# Zea mays LOC103643291 14-3-3-like protein

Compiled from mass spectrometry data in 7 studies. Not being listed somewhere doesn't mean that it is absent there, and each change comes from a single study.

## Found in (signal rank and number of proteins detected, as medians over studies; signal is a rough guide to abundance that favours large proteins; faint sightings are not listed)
- embryo; rank 320 of 1700 (1 study)
- root; rank 340 of 1600 (2 studies, 180 to 500)
- leaf; rank 600 of 1500 (3 studies, 250 to 740)
- root (Zea mays with Herbaspirillum seropedicae); rank 530 of 1000 (1 study)
- callus; rank 770 of 1400 (1 study)

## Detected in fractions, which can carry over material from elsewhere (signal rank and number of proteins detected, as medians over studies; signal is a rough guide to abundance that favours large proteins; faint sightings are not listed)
- leaf, depleted of abundant proteins; rank 200 of 2100 (1 study)

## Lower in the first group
- callus induced in culture from immature zygotic embryos of maize Tuxpeño VS-535 vs immature zygotic embryos of maize Tuxpeño VS-535; callus induced from immature embryo (one month) vs immature embryo: 2.4× (n=3)
- callus induced in culture from mature zygotic embryos of maize Tuxpeño VS-535 vs mature zygotic embryos of maize Tuxpeño VS-535; callus induced from mature embryo (one month) vs mature embryo: 2.3× (n=3)
- mature zygotic embryos of maize Tuxpeño VS-535 vs immature zygotic embryos of maize Tuxpeño VS-535; mature embryo vs immature embryo: 2× (n=3)
- leaves of popcorn maize seedlings of the osmotic-sensitive inbred line 1877-3; PEG osmotic stress vs control in sensitive line: 1.6× (n=3)